# CD40 signalling complex in mouse primary B cells after 2 min of anti-CD40 stimulation

Splenic B cells from knock-in mice expressing a One-Strep-tagged chimeric CD40 were expanded with LPS. The chimera has a human ectodomain and transmembrane segment and a mouse cytoplasmic tail. The cells were stimulated for 120 seconds with an anti-human CD40 monoclonal antibody, and CD40 complexes were purified on Strep-Tactin beads. Wild-type B cells handled identically serve as the untagged control.

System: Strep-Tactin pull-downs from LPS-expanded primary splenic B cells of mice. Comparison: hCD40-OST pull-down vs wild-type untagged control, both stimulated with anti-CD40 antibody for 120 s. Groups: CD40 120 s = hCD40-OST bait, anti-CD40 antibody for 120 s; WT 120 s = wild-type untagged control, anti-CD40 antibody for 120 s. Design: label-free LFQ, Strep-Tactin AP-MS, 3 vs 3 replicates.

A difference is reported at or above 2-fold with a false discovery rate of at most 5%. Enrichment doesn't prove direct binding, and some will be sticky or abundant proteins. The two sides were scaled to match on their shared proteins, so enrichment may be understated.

Of 1339 proteins tested, 5 were enriched.

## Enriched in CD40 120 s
P25942HyB: 19000-fold, 3/3 agree; Traf2 (TNF receptor-associated factor 2) [P39429]: 1800-fold, 3/3 agree; Traf1 (TNF receptor-associated factor 1) [P39428]: 39-fold, 3/3 agree; Ankrd13a (Ankyrin repeat domain-containing protein 13A) [Q80UP5]: 24-fold, 3/3 agree.

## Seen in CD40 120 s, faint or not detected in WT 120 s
Rbck1 (RanBP-type and C3HC4-type zinc finger-containing protein 1) [Q9WUB0]: 3/3 replicates.

Besides the chimeric bait (listed as P25942HyB), the enriched proteins include TRAF2 and TRAF1, the adaptors that bind the CD40 tail. The LUBAC component HOIL-1 (Rbck1) is seen only with the tagged bait. Ankrd13a, implicated in endocytosis of activated receptors, is also enriched.